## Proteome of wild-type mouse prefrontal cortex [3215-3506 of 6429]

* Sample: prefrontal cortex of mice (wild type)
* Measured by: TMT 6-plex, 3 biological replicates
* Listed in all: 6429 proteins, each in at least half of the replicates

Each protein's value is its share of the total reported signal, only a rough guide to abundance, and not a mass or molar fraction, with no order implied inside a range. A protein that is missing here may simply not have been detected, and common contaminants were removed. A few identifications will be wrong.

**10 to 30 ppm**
gene name	description
Abhd11	sn-1-specific diacylglycerol lipase ABHD11
Ablim3	Actin-binding LIM protein 3
Acp2	Lysosomal acid phosphatase
Adcy1	Adenylate cyclase type 1
Adgrb2	Adhesion G protein-coupled receptor B2
Afg1l	AFG1-like ATPase
Agfg2	Arf-GAP domain and FG repeat-containing protein 2
Agpat5	1-acyl-sn-glycerol-3-phosphate acyltransferase epsilon
Akap9	A-kinase anchor protein 9
Amfr	E3 ubiquitin-protein ligase AMFR
Amigo1	Amphoterin-induced protein 1
Angel2	Protein angel homolog 2
Arc	Activity-regulated cytoskeleton-associated protein
Arglu1	Arginine and glutamate-rich protein 1
Atl3	Atlastin-3
Atp5pf	ATP synthase peripheral stalk subunit F6, mitochondrial
Atp6ap2	Renin receptor
Atp6v1g1	V-type proton ATPase subunit G 1
Atpaf1	ATP synthase mitochondrial F1 complex assembly factor 1
B3gat3	Galactosylgalactosylxylosylprotein 3-beta-glucuronosyltransferase 3
Bag2	BAG family molecular chaperone regulator 2
Bax	Apoptosis regulator BAX
Bcam	Basal cell adhesion molecule
Bcar1	Breast cancer anti-estrogen resistance protein 1
Bcas2	Pre-mRNA-splicing factor SPF27
Bckdhb	2-oxoisovalerate dehydrogenase subunit beta, mitochondrial
Bltp2	Bridge-like lipid transfer protein family member 2
Bmerb1	bMERB domain-containing protein 1
Brinp2	BMP/retinoic acid-inducible neural-specific protein 2
Btf3l4	Transcription factor BTF3 homolog 4
C1ql3	Complement C1q-like protein 3
Camk2n1	Calcium/calmodulin-dependent protein kinase II inhibitor 1
Cars2	Probable cysteine--tRNA ligase, mitochondrial
Cbarp	Voltage-dependent calcium channel beta subunit-associated regulatory protein
Cbl	E3 ubiquitin-protein ligase CBL
Ccdc25	Coiled-coil domain-containing protein 25
Ccdc92	Coiled-coil domain-containing protein 92
Ccm2	Cerebral cavernous malformations protein 2 homolog
Ccz1	Vacuolar fusion protein CCZ1 homolog
Cd82	CD82 antigen
Cdip1	Cell death-inducing p53-target protein 1
Celf1	CUGBP Elav-like family member 1
Cep290	Centrosomal protein of 290 kDa
Ces1c	Carboxylesterase 1C
Cfap418	Cilia- and flagella-associated protein 418
Cfh	Complement factor H
Chmp7	Charged multivesicular body protein 7
Chn1	N-chimaerin
Cntnap5a	Contactin-associated protein like 5-1
Coa3	Cytochrome c oxidase assembly factor 3 homolog, mitochondrial
Col1a1	Collagen alpha-1(I) chain
Col6a3	Collagen alpha-3(VI) chain
Comtd1	Catechol O-methyltransferase domain-containing protein 1
Coq7	NADPH-dependent 3-demethoxyubiquinone 3-hydroxylase, mitochondrial
Cp	Ceruloplasmin
Cpox	Oxygen-dependent coproporphyrinogen-III oxidase, mitochondrial
Crtc1	CREB-regulated transcription coactivator 1
Csk	Tyrosine-protein kinase CSK
Cspg4	Chondroitin sulfate proteoglycan 4
Ctnnbl1	Beta-catenin-like protein 1
Ctsa	Lysosomal protective protein
Ctsl	Procathepsin L
Cuedc2	CUE domain-containing protein 2
Cwc15	Spliceosome-associated protein CWC15 homolog
Cyb5a	Cytochrome b5
Dazap1	DAZ-associated protein 1
Dctn6	Dynactin subunit 6
Dek	Protein DEK
Dhrs7	Dehydrogenase/reductase SDR family member 7
Dhx36	ATP-dependent DNA/RNA helicase DHX36
Dnajc10	DnaJ homolog subfamily C member 10
Dvl1	Segment polarity protein dishevelled homolog DVL-1
Efr3a	Protein EFR3 homolog A
Eif1/Eif1b	Eukaryotic translation initiation factor 1
Eif2b2	Translation initiation factor eIF2B subunit beta
Eif2b3	Translation initiation factor eIF2B subunit gamma
Eif2b5	Translation initiation factor eIF2B subunit epsilon
Elavl3	ELAV-like protein 3
Elmo1	Engulfment and cell motility protein 1
Emc7	Endoplasmic reticulum membrane protein complex subunit 7
Erbin	Erbin
Ermp1	Endoplasmic reticulum metallopeptidase 1
Esyt1	Extended synaptotagmin-1
Ethe1	Persulfide dioxygenase ETHE1, mitochondrial
Faf1	FAS-associated factor 1
Fat3	Protocadherin Fat 3
Fbxo22	F-box only protein 22
Fbxo7	F-box only protein 7
Fen1	Flap endonuclease 1
Fhip1b	FHF complex subunit HOOK-interacting protein 1B
Fhip2a	FHF complex subunit HOOK interacting protein 2A
Fkbp15	FK506-binding protein 15
Fryl	FRY like transcription coactivator
Gabra2	Gamma-aminobutyric acid receptor subunit alpha-2
Gale	UDP-glucose 4-epimerase
Galk1	Galactokinase
Gamt	Guanidinoacetate N-methyltransferase
Gcsh	Glycine cleavage system H protein, mitochondrial
Gm8024	
Gnai3	Guanine nucleotide-binding protein G(i) subunit alpha-3
Gns	N-acetylglucosamine-6-sulfatase
Golga5	Golgin subfamily A member 5
Golph3	Golgi phosphoprotein 3
Gpcpd1	Glycerophosphocholine phosphodiesterase GPCPD1
Gprasp1	G-protein coupled receptor-associated sorting protein 1
Gpt	Alanine aminotransferase 1
Gria4	Glutamate receptor 4
Hdac4	Histone deacetylase 4
Hddc2	5'-deoxynucleotidase HDDC2
Hecw1	E3 ubiquitin-protein ligase HECW1
Hmgb3	High mobility group protein B3
Hsd17b11	Estradiol 17-beta-dehydrogenase 11
Hsd17b8	(3R)-3-hydroxyacyl-CoA dehydrogenase
Htra2	Serine protease HTRA2, mitochondrial
Ighm	Immunoglobulin heavy constant mu
Isca1	Iron-sulfur cluster assembly 1 homolog, mitochondrial
Jakmip2	Janus kinase and microtubule interacting protein 2
Kcnj10	ATP-sensitive inward rectifier potassium channel 10
Kpna4	Importin subunit alpha-3
Lactb2	Endoribonuclease LACTB2
Lamb1	Laminin subunit beta-1
Lamp1	Lysosome-associated membrane glycoprotein 1
Lamp2	Lysosome-associated membrane glycoprotein 2
Lrrc40	Leucine-rich repeat-containing protein 40
Lrsam1	E3 ubiquitin-protein ligase LRSAM1
Lsm4	U6 snRNA-associated Sm-like protein LSm4
Ltn1	E3 ubiquitin-protein ligase listerin
Lysmd1	LysM and putative peptidoglycan-binding domain-containing protein 1
Map3k7	Mitogen-activated protein kinase kinase kinase 7
Marchf5	E3 ubiquitin-protein ligase MARCHF5
Mboat7	Membrane-bound acylglycerophosphatidylinositol O-acyltransferase MBOAT7
Mcat	Malonyl-CoA-acyl carrier protein transacylase, mitochondrial
Mcee	Methylmalonyl-CoA epimerase, mitochondrial
Mdga2	MAM domain-containing glycosylphosphatidylinositol anchor protein 2
Metap2	Methionine aminopeptidase 2
Mindy2	Ubiquitin carboxyl-terminal hydrolase MINDY-2
Mob1a/Mob1b	MOB kinase activator 1A
Mocs3	Adenylyltransferase and sulfurtransferase MOCS3
Mpc1	Mitochondrial pyruvate carrier 1
Mri1	Methylthioribose-1-phosphate isomerase
Mrpl11	Large ribosomal subunit protein uL11m
Mrpl15	Large ribosomal subunit protein uL15m
Mrpl58	Large ribosomal subunit protein mL62
Mrpl9	Large ribosomal subunit protein bL9m
Mrps7	Small ribosomal subunit protein uS7m
Msrb2	Methionine-R-sulfoxide reductase B2, mitochondrial
Mtap	S-methyl-5'-thioadenosine phosphorylase
Mtmr12	Myotubularin-related protein 12
Mtmr7	Phosphatidylinositol-3-phosphate phosphatase MTMR7
Mydgf	Myeloid-derived growth factor
Naa25	N-alpha-acetyltransferase 25, NatB auxiliary subunit
Naa30	N-alpha-acetyltransferase 30
Nagk	N-acetyl-D-glucosamine kinase
Nek9	Serine/threonine-protein kinase Nek9
Niban2	Protein Niban 2
Nid2	Nidogen-2
Nipsnap3b	Protein NipSnap homolog 3B
Nmd3	60S ribosomal export protein NMD3
Nova1	RNA-binding protein Nova-1
Nrbp1	Nuclear receptor-binding protein
Nrbp2	Nuclear receptor-binding protein 2
Nsdhl	Sterol-4-alpha-carboxylate 3-dehydrogenase, decarboxylating
Nsun2	RNA cytosine C(5)-methyltransferase NSUN2
Nt5c2	Cytosolic purine 5'-nucleotidase
Ntrk3	NT-3 growth factor receptor
Nup133	Nuclear pore complex protein Nup133
Nup155	Nuclear pore complex protein Nup155
Nup210	Nuclear pore membrane glycoprotein 210
Nup214	Nuclear pore complex protein Nup214
Nup54	Nuclear pore complex protein Nup54
Ocrl	Inositol polyphosphate 5-phosphatase OCRL
Omp	Olfactory marker protein
Opa3	Optic atrophy 3 protein homolog
Oxnad1	Oxidoreductase NAD-binding domain-containing protein 1
Pcdhac2	Protocadherin alpha C2
Pcyox1l	Prenylcysteine oxidase 1-like
Pdlim1	PDZ and LIM domain protein 1
Pef1	Peflin
Pfkfb2	6-phosphofructo-2-kinase/fructose-2,6-bisphosphatase 2
Pgbd5	PiggyBac transposable element-derived protein 5
Pgm2	Phosphopentomutase
Pgrmc2	Membrane-associated progesterone receptor component 2
Phkb	Phosphorylase b kinase regulatory subunit beta
Pick1	PRKCA-binding protein
Pigs	GPI-anchor transamidase component PIGS
Pip5k1a	Phosphatidylinositol 4-phosphate 5-kinase type-1 alpha
Plcxd3	PI-PLC X domain-containing protein 3
Plppr2	Phospholipid phosphatase-related protein type 2
Plppr3	Phospholipid phosphatase-related protein type 3
Pnma8b	PNMA family member 8B
Poldip2	Polymerase delta-interacting protein 2
Polr2a	DNA-directed RNA polymerase II subunit RPB1
Ppm1b	Protein phosphatase 1B
Ppp1cc	Serine/threonine-protein phosphatase PP1-gamma catalytic subunit
Ppp6r1	Serine/threonine-protein phosphatase 6 regulatory subunit 1
Prmt3	Protein arginine N-methyltransferase 3
Ptgr3	Prostaglandin reductase-3
Ptprg	Receptor-type tyrosine-protein phosphatase gamma
Q91WE4	UPF0729 protein C18orf32 homolog
QNG1	Queuosine 5'-phosphate N-glycosylase/hydrolase
Rab33b	Ras-related protein Rab-33B
Rab4b	Ras-related protein Rab-4B
Rapgef1	CRK SH3-binding GNRP
Rbm8a	RNA-binding protein 8A
Reep1	Receptor expression-enhancing protein 1
Rgs12	Regulator of G-protein signaling 12
Ring1	E3 ubiquitin-protein ligase RING1
Ripor1	Rho family-interacting cell polarization regulator 1
Rlbp1	Retinaldehyde-binding protein 1
Rnf11	RING finger protein 11
Rp2	Protein XRP2
Rpl22l1	Ribosomal protein eL22-like 1
Rras	Ras-related protein R-Ras
Rundc3a	RUN domain-containing protein 3A
S100a1	Protein S100-A1
Scaper	S phase cyclin A-associated protein in the ER
Scg3	Secretogranin-3
Scn8a	Sodium channel protein type 8 subunit alpha
Serpina1d	Alpha-1-antitrypsin 1-4
Sh2b1	SH2B adapter protein 1
Sh3pxd2a	SH3 and PX domain-containing protein 2A
Shisa9	Protein shisa-9
Skic8	Superkiller complex protein 8
Slc39a12	Zinc transporter ZIP12
Slc44a1	Choline transporter-like protein 1
Slitrk5	SLIT and NTRK-like protein 5
Smarcd1	SWI/SNF-related matrix-associated actin-dependent regulator of chromatin subfamily D member 1
Smarce1	SWI/SNF-related matrix-associated actin-dependent regulator of chromatin subfamily E member 1
Smchd1	Structural maintenance of chromosomes flexible hinge domain-containing protein 1
Smpd1	Sphingomyelin phosphodiesterase
Smu1	WD40 repeat-containing protein SMU1
Snrnp40	U5 small nuclear ribonucleoprotein 40 kDa protein
Snrpa1	U2 small nuclear ribonucleoprotein A'
Snx16	Sorting nexin-16
Sorcs3	VPS10 domain-containing receptor SorCS3
Spire1	Protein spire homolog 1
Spryd7	SPRY domain-containing protein 7
Srp14	Signal recognition particle 14 kDa protein
Srprb	Signal recognition particle receptor subunit beta
Srrm1	Serine/arginine repetitive matrix protein 1
Srsf6	Serine/arginine-rich splicing factor 6
Ssbp1	Single-stranded DNA-binding protein, mitochondrial
Stmn2	Stathmin-2
Stx5	Syntaxin-5
Sv2c	Synaptic vesicle glycoprotein 2C
Syt5	Synaptotagmin-5
Tamm41	Phosphatidate cytidylyltransferase, mitochondrial
Taok3	Serine/threonine-protein kinase TAO3
Tbc1d17	TBC1 domain family member 17
Tbcc	Tubulin-specific chaperone C
Tbcel	Tubulin-specific chaperone cofactor E-like protein
Tbck	TBC domain-containing protein kinase-like protein
Tbrg4	FAST kinase domain-containing protein 4
Tecpr2	Tectonin beta-propeller repeat containing 2
Timm29	Mitochondrial import inner membrane translocase subunit Tim29
Timm8b	Mitochondrial import inner membrane translocase subunit Tim8 B
Tmed2	Transmembrane emp24 domain-containing protein 2
Tmed4	Transmembrane emp24 domain-containing protein 4
Tmem121b	Transmembrane protein 121B
Trappc13	Trafficking protein particle complex subunit 13
Ttbk1	Tau-tubulin kinase 1
Ttc19	Tetratricopeptide repeat protein 19, mitochondrial
Ttpal	Alpha-tocopherol transfer protein-like
Tuba1a	Tubulin alpha-1A chain
Tusc2	Tumor suppressor candidate 2
Txlna	Alpha-taxilin
Txndc17	Thioredoxin domain-containing protein 17
Tyro3	Tyrosine-protein kinase receptor TYRO3
Uap1	UDP-N-acetylhexosamine pyrophosphorylase
Ube2j1	Ubiquitin-conjugating enzyme E2 J1
Ube2r2	Ubiquitin-conjugating enzyme E2 R2
Ubl3	Ubiquitin-like protein 3
Ubp1	Upstream-binding protein 1
Ubr3	E3 ubiquitin-protein ligase UBR3
Ubxn2b	UBX domain-containing protein 2B
Uck1	Uridine-cytidine kinase 1
Ufsp2	Ufm1-specific protease 2
Unc5a	Netrin receptor UNC5A
Usp10	Ubiquitin carboxyl-terminal hydrolase 10
Usp31	Ubiquitin carboxyl-terminal hydrolase
Usp32	Ubiquitin carboxyl-terminal hydrolase 32
Usp46	Ubiquitin carboxyl-terminal hydrolase 46
Uvrag	UV radiation resistance-associated protein
Vamp7	Vesicle-associated membrane protein 7
Vkorc1l1	Vitamin K epoxide reductase complex subunit 1-like protein 1
Vps36	Vacuolar protein-sorting-associated protein 36
Wasf2	Actin-binding protein WASF2
Washc4	WASH complex subunit 4
Xrn2	5'-3' exoribonuclease 2
Zc3h7b	Zinc finger CCCH type containing 7B
Znf365	Protein ZNF365
Znfx1	NFX1-type zinc finger-containing protein 1